## hflX, GTPase HflX, Escherichia coli

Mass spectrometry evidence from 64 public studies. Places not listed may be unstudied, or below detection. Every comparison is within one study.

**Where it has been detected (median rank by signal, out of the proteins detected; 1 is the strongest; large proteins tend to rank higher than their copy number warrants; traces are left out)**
- cultured cells (Escherichia coli with Piromyces finnis); #430 of 1600 (1 study)
- cultured cells (Escherichia coli with Escherichia virus T7); #600 of 2700 (1 study)
- cultured cells; #700 of 1900 (56 studies, middle half 580 to 860)
- cultured cells (Escherichia coli with Escherichia phage hildybeyeler); #970 of 2400 (1 study)
- biofilm; #1100 of 2100 (2 studies, 900 to 1200)
- cultured cells (Escherichia coli with Eggerthella lenta); #900 of 1300 (1 study)

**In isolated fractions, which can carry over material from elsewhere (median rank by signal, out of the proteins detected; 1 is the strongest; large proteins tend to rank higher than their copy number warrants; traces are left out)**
- cultured cells, 50S ribosomal subunits; #78 of 560 (1 study)
- cultured cells, OOPS interphase; #120 of 1100 (1 study)
- cultured cells, membrane vesicles, gradient fraction 10; #300 of 1100 (1 study)
- cultured cells, membrane vesicles; #340 of 1500 (1 study)
- cultured cells, membrane vesicles, gradient fraction 8; #440 of 2000 (1 study)
- cultured cells, soluble high molecular weight fraction; #440 of 1800 (1 study)
- cultured cells, membrane vesicles, gradient fraction 11; #500 of 1900 (1 study)
- cultured cells, membrane vesicles, gradient fraction 7; #560 of 2000 (1 study)

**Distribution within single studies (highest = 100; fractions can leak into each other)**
- fractions of cultured cells: membrane vesicles 100, membrane vesicles, gradient fraction 8 98, membrane vesicles, gradient fraction 10 87, membrane vesicles, gradient fraction 2 85, down to membrane vesicles, gradient fraction 4 53

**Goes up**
- dnaKJ deletion vs wild type, in Escherichia coli MG1655 cells grown in LB: 2.3-fold (n=2)
- dnaKJ and lon deletion vs wild type, in Escherichia coli MG1655 cells grown in LB: 2.6-fold (n=2)
- 5x rnpA49 amplification vs rnpA49 parent, both at 30 C, in Escherichia coli K-12 MG1655 cultures: 1.3-fold (n=2)
- stationary phase (22 h) vs exponential phase (3 h), in Escherichia coli BLR(DE3) cells grown in Luria Bertani broth: 2.5-fold (n=5)
- EPEC-0 infection (2 h) vs uninfected, in human SNU-C5 colorectal cancer cells: 3.5-fold (n=2)
- EPEC-1 infection (2 h) vs uninfected, in human SNU-C5 colorectal cancer cells: 15-fold (n=2)
- EPEC-2 infection (2 h) vs uninfected, in human SNU-C5 colorectal cancer cells: 13-fold (n=2)
- EPEC-1 TirAA infection (2 h) vs uninfected, in human SNU-C5 colorectal cancer cells: 20-fold (n=2)

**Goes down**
- miaA deletion vs wild type, in extraintestinal pathogenic Escherichia coli strain UTI89 grown in LB to mid-log phase: 3-fold (n=3)
- hfq deletion vs wild type, in Escherichia coli K-12 MG1655 cells grown in Gutnick minimal medium and nitrogen-starved for 24 h: 2.7-fold (n=3)
- evolved K4Me1 vs K4e parental strain, in engineered formatotrophic Escherichia coli K4 strains: 2.1-fold (n=3)